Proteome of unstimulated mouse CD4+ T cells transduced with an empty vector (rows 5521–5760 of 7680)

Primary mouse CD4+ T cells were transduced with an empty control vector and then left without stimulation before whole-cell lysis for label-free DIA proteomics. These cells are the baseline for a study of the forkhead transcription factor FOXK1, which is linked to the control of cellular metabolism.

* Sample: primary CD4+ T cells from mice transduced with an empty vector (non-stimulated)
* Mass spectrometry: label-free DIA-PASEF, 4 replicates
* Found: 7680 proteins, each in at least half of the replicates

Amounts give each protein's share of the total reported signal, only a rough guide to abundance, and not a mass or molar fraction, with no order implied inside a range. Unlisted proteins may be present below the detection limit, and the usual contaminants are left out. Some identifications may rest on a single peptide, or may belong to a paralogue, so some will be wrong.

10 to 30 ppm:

| Gene | Protein |
| --- | --- |
| 4931406C07Rik | RIKEN cDNA 4931406C07 gene |
| Acbd6 | Acyl-CoA-binding domain-containing protein 6 |
| Acot11 | Acyl-coenzyme A thioesterase 11 |
| Adam17 | Disintegrin and metalloproteinase domain-containing protein 17 |
| Afmid | Kynurenine formamidase |
| Agpat4 | 1-acyl-sn-glycerol-3-phosphate acyltransferase delta |
| Aldh6a1 | Methylmalonate-semialdehyde/malonate-semialdehyde dehydrogenase [acylating], mitochondrial |
| Ap1s2 | AP complex subunit sigma |
| Arhgap10 | Rho GTPase-activating protein 10 |
| Arid5a | AT-rich interactive domain-containing protein 5A |
| Atg101 | Autophagy-related protein 101 |
| Atp2c1 | Calcium-transporting ATPase type 2C member 1 |
| Atr | Serine/threonine-protein kinase ATR |
| B4gat1 | Beta-1,4-glucuronyltransferase 1 |
| Bag2 | BAG family molecular chaperone regulator 2 |
| Batf | Basic leucine zipper transcriptional factor ATF-like |
| Bcor | BCL-6 corepressor |
| Blm | RecQ-like DNA helicase BLM |
| Bloc1s5 | Biogenesis of lysosome-related organelles complex 1 subunit 5 |
| Bnip3l | BCL2/adenovirus E1B 19 kDa protein-interacting protein 3-like |
| Bpgm | Bisphosphoglycerate mutase |
| Btd | Biotinidase |
| Camkk2 | Calcium/calmodulin-dependent protein kinase kinase 2 |
| Ccdc71l | Coiled-coil domain containing 71 like |
| Ccnq | Cyclin-Q |
| Ccnt2 | Cyclin-T2 |
| Ccsap | Centriole, cilia and spindle-associated protein |
| Cd1d1 | Antigen-presenting glycoprotein CD1d1 |
| Cdc26 | Anaphase-promoting complex subunit CDC26 |
| Cdkal1 | Threonylcarbamoyladenosine tRNA methylthiotransferase |
| Ciao2a | Cytosolic iron-sulfur assembly component 2A |
| Cklf | Chemokine-like factor |
| Ckmt1 | Creatine kinase U-type, mitochondrial |
| Clspn | Claspin |
| Cmtm6 | CKLF-like MARVEL transmembrane domain-containing protein 6 |
| Cntrob | Centrobin |
| Ctnna1 | Catenin alpha-1 |
| Cyp2s1 | Cytochrome P450 2S1 |
| Dapk2 | Death-associated protein kinase 2 |
| Desi1 | Desumoylating isopeptidase 1 |
| Dmac2 | Distal membrane-arm assembly complex protein 2 |
| Dot1l | Histone-lysine N-methyltransferase, H3 lysine-79 specific |
| Dph1 | 2-(3-amino-3-carboxypropyl)histidine synthase subunit 1 |
| Dpy19l3 | Protein C-mannosyl-transferase DPY19L3 |
| Dus2 | tRNA-dihydrouridine(20) synthase [NAD(P)+]-like |
| Ehhadh | Peroxisomal bifunctional enzyme |
| Eif2ak3 | Eukaryotic translation initiation factor 2 alpha kinase 3 |
| Fadd | FAS-associated death domain protein |
| Fam118b | Protein FAM118B |
| Fbxo7 | F-box only protein 7 |
| Flywch1 | FLYWCH-type zinc finger-containing protein 1 |
| Gatc | Glutamyl-tRNA(Gln) amidotransferase subunit C, mitochondrial |
| Gba2 | Non-lysosomal glucosylceramidase |
| Gdpgp1 | GDP-D-glucose phosphorylase 1 |
| Gga3 | ADP-ribosylation factor-binding protein GGA3 |
| Glt8d1 | Glycosyltransferase 8 domain-containing protein 1 |
| Gm21985 | Predicted gene 21985 |
| Golga4 | Golgin subfamily A member 4 |
| Gpatch1 | G patch domain-containing protein 1 |
| Gramd3 | GRAM domain containing 3 |
| Grin3b | Glutamate receptor |
| Gtf2h1 | General transcription factor II H, polypeptide 1 |
| H2-Ab1 | H-2 class II histocompatibility antigen, A beta chain |
| Haus7 | HAUS augmin-like complex subunit 7 |
| Hgfac | Hepatocyte growth factor activator serine protease |
| Hmgn1 | Non-histone chromosomal protein HMG-14 |
| Hook2 | Protein Hook homolog 2 |
| Hspa13 | Heat shock 70 kDa protein 13 |
| Hspa2 | Heat shock-related 70 kDa protein 2 |
| Ift22 | Intraflagellar transport protein 22 homolog |
| Il1rap | Interleukin-1 receptor accessory protein |
| Il21r | Interleukin-21 receptor |
| Il4r | Interleukin-4 receptor subunit alpha |
| Ing5 | Inhibitor of growth protein 5 |
| Ints15 | Integrator complex subunit 15 |
| Irf8 | Interferon regulatory factor 8 |
| Itgb3bp | Centromere protein R |
| Itm2c | Integral membrane protein 2C |
| Itprip | Inositol 1,4,5-trisphosphate receptor-interacting protein |
| Itpripl1 | Inositol 1,4,5-trisphosphate receptor-interacting protein-like 1 |
| Jmjd1c | Probable JmjC domain-containing histone demethylation protein 2C |
| Kat5 | Histone acetyltransferase KAT5 |
| Kbtbd4 | Kelch repeat and BTB domain-containing protein 4 |
| Kctd10 | BTB/POZ domain-containing adapter for CUL3-mediated RhoA degradation protein 3 |
| Kif3a | Kinesin-like protein KIF3A |
| Klc3 | Kinesin light chain 3 |
| Klhl25 | Kelch-like protein 25 |
| Klhl6 | Kelch-like protein 6 |
| Klhl9 | Kelch-like protein 9 |
| Kmt2a | Histone-lysine N-methyltransferase 2A |
| Leprotl1 | Leptin receptor overlapping transcript-like 1 |
| Lgalsl | Galectin-related protein |
| Lpgat1 | Acyl-CoA:lysophosphatidylglycerol acyltransferase 1 |
| Lsm14b | Protein LSM14 homolog B |
| Maf1 | Repressor of RNA polymerase III transcription MAF1 homolog |
| Malsu1 | Mitochondrial assembly of ribosomal large subunit protein 1 |
| Manea | Glycoprotein endo-alpha-1,2-mannosidase |
| Map2k5 | Dual specificity mitogen-activated protein kinase kinase 5 |
| Map3k5 | Mitogen-activated protein kinase kinase kinase 5 |
| Marf1 | Meiosis regulator and mRNA stability factor 1 |
| Mastl | Serine/threonine-protein kinase greatwall |
| Mbip | MAP3K12-binding inhibitory protein 1 |
| Mbnl2 | Muscleblind-like protein 2 |
| Mcee | Methylmalonyl-CoA epimerase, mitochondrial |
| Med4 | Mediator of RNA polymerase II transcription subunit 4 |
| Mef2a | Myocyte-specific enhancer factor 2A |
| Mettl18 | Histidine protein methyltransferase 1 homolog |
| Mfge8 | Lactadherin |
| Micall1 | MICAL-like protein 1 |
| Mlf2 | Myeloid leukemia factor 2 |
| Mlxip | MLX-interacting protein |
| Mpv17 | Mitochondrial inner membrane protein Mpv17 |
| Mrfap1 | MORF4 family-associated protein 1 |
| Mroh1 | Maestro heat-like repeat-containing protein family member 1 |
| mt-Co3 | Cytochrome c oxidase subunit 3 |
| Mt-Cyb | Cytochrome b |
| Naf1 | H/ACA ribonucleoprotein complex non-core subunit NAF1 |
| Nagpa | N-acetylglucosamine-1-phosphodiester alpha-N-acetylglucosaminidase |
| Necap1 | Adaptin ear-binding coat-associated protein 1 |
| Nf2 | Merlin |
| Nhlrc3 | NHL repeat-containing protein 3 |
| Nlrc3 | Protein NLRC3 |
| Nme6 | Nucleoside diphosphate kinase 6 |
| Noa1 | Nitric oxide-associated protein 1 |
| Notch1 | Neurogenic locus notch homolog protein 1 |
| Nsmaf | Protein FAN |
| Nxn | Nucleoredoxin |
| Obi1 | ORC ubiquitin ligase 1 |
| Ogg1 | N-glycosylase/DNA lyase |
| P4ha2 | Prolyl 4-hydroxylase subunit alpha-2 |
| Pank4 | 4'-phosphopantetheine phosphatase |
| Papolg | Poly(A) polymerase gamma |
| Parp4 | Protein mono-ADP-ribosyltransferase PARP4 |
| Pdcd7 | Programmed cell death 7 |
| Pdia5 | Protein disulfide-isomerase A5 |
| Pdzd8 | PDZ domain-containing protein 8 |
| Pex1 | Peroxisomal ATPase PEX1 |
| Pgm2l1 | Glucose 1,6-bisphosphate synthase |
| Phf12 | PHD finger protein 12 |
| Phf19 | PHD finger protein 19 |
| Pigb | GPI alpha-1,2-mannosyltransferase 3 |
| Pla2g15 | Lysosomal phospholipase A and acyltransferase |
| Poc5 | Centrosomal protein POC5 |
| Polr2m | DNA-directed RNA polymerase II subunit GRINL1A |
| Polr3k | DNA-directed RNA polymerase III subunit RPC10 |
| Pomt2 | Protein O-mannosyl-transferase 2 |
| Proser1 | Proline and serine-rich protein 1 |
| Prr12 | Proline-rich protein 12 |
| Pxmp4 | Peroxisomal membrane protein 4 |
| Q3TTL0 | Uncharacterized protein C3orf38 homolog |
| Q91WE4 | UPF0729 protein C18orf32 homolog |
| Q922M7 | Ashwin |
| Qsox2 | Sulfhydryl oxidase 2 |
| R3hcc1l | Coiled-coil domain-containing protein R3HCC1L |
| Rad54b | DNA repair and recombination protein RAD54B |
| Rad54l2 | RAD54 like 2 (S. cerevisiae) |
| Rasgrp1 | RAS guanyl-releasing protein 1 |
| Rcc1l | RCC1-like G exchanging factor-like protein |
| Relb | Transcription factor RelB |
| Rfxap | Regulatory factor X-associated protein |
| Rictor | Rapamycin-insensitive companion of mTOR |
| Rinl | Ras and Rab interactor-like protein |
| Rlig1 | RNA ligase 1 |
| Rlim | E3 ubiquitin-protein ligase RLIM |
| Rnf13 | E3 ubiquitin-protein ligase RNF13 |
| Rnf14 | E3 ubiquitin-protein ligase RNF14 |
| Rnf169 | E3 ubiquitin-protein ligase RNF169 |
| Rnf181 | E3 ubiquitin-protein ligase RNF181 |
| Rttn | Rotatin |
| Rwdd2b | RWD domain-containing protein 2B |
| Rybp | RING1 and YY1-binding protein |
| Sc5d | Lathosterol oxidase |
| Secisbp2 | Selenocysteine insertion sequence-binding protein 2 |
| Secisbp2l | Selenocysteine insertion sequence-binding protein 2-like |
| Sgo1 | Shugoshin 1 |
| Sh3bp5l | SH3 domain-binding protein 5-like |
| Sipa1l1 | Signal-induced proliferation-associated 1-like protein 1 |
| Slc12a2 | Solute carrier family 12 member 2 |
| Slc12a7 | Solute carrier family 12 member 7 |
| Slc25a15 | Mitochondrial ornithine transporter 1 |
| Slc25a40 | Mitochondrial glutathione transporter SLC25A40 |
| Slc27a4 | Long-chain fatty acid transport protein 4 |
| Slc35a3 | UDP-N-acetylglucosamine transporter |
| Slc9a1 | Sodium/hydrogen exchanger 1 |
| Sord | Sorbitol dehydrogenase |
| Sos1 | Son of sevenless homolog 1 |
| Spag5 | Sperm-associated antigen 5 |
| Spint2 | Kunitz-type protease inhibitor 2 |
| Sqor | Sulfide:quinone oxidoreductase, mitochondrial |
| Srgn | Serglycin |
| St3gal4 | CMP-N-acetylneuraminate-beta-galactosamide-alpha-2,3-sialyltransferase 4 |
| Stard4 | StAR-related lipid transfer (START) domain containing 4 |
| Supt3 | SPT3, SAGA and STAGA complex component |
| Tada2b | Transcriptional adapter |
| Taf11 | Transcription initiation factor TFIID subunit 11 |
| Taf1c | TATA box-binding protein-associated factor RNA polymerase I subunit C |
| Taf8 | Transcription initiation factor TFIID subunit 8 |
| Taok1 | Serine/threonine-protein kinase TAO1 |
| Tax1bp3 | Tax1-binding protein 3 |
| Tbc1d31 | TBC1 domain family member 31 |
| Tcf3 | Transcription factor 3 |
| Tfb2m | Dimethyladenosine transferase 2, mitochondrial |
| Tgfbr2 | TGF-beta receptor type-2 |
| Thumpd2 | U6 snRNA (guanine-N(2))-methyltransferase THUMPD2 |
| Topors | E3 ubiquitin-protein ligase Topors |
| Tp53 | Cellular tumor antigen p53 |
| Tprn | Taperin |
| Trappc6a | Trafficking protein particle complex subunit 6A |
| Trav4-3 | T cell receptor alpha variable 4D-3 |
| Trbv3 | T cell receptor beta, variable 3 |
| Trdmt1 | tRNA (cytosine(38)-C(5))-methyltransferase |
| Trim30a | Tripartite motif-containing protein 30A |
| Trim8 | E3 ubiquitin-protein ligase TRIM8 |
| Trp53rka | non-specific serine/threonine protein kinase |
| Tsen2 | tRNA-splicing endonuclease subunit Sen2 |
| Tti1 | TELO2-interacting protein 1 homolog |
| Ttl | Tubulin--tyrosine ligase |
| Ttpal | Alpha-tocopherol transfer protein-like |
| Ubac1 | Ubiquitin-associated domain-containing protein 1 |
| Ube2b | Ubiquitin-conjugating enzyme E2 B |
| Uckl1 | Uridine-cytidine kinase-like 1 |
| Wars2 | Tryptophan--tRNA ligase, mitochondrial |
| Wdr62 | WD repeat-containing protein 62 |
| Wdtc1 | WD and tetratricopeptide repeats protein 1 |
| Xiap | E3 ubiquitin-protein ligase XIAP |
| Xpc | DNA repair protein complementing XP-C cells homolog |
| Zbtb1 | Zinc finger and BTB domain-containing protein 1 |
| Zc3h10 | Zinc finger CCCH domain-containing protein 10 |
| Zc3h12a | Endoribonuclease ZC3H12A |
| Zcchc7 | Zinc finger CCHC domain-containing protein 7 |
| Zcchc9 | Zinc finger CCHC domain-containing protein 9 |
| Zdhhc5 | Palmitoyltransferase ZDHHC5 |
| Zfp217 | Zinc finger protein 217 |
| Zhx3 | Zinc fingers and homeoboxes protein 3 |
| Zmynd11 | Zinc finger MYND domain-containing protein 11 |
| Znf319 | Zinc finger protein 319 |
| Znf346 | Zinc finger protein 346 |
| Znf574 | Zinc finger protein 574 |
| Znhit3 | Zinc finger HIT domain-containing protein 3 |
| Zrsr2 | U2 small nuclear ribonucleoprotein auxiliary factor 35 kDa subunit-related protein 2 |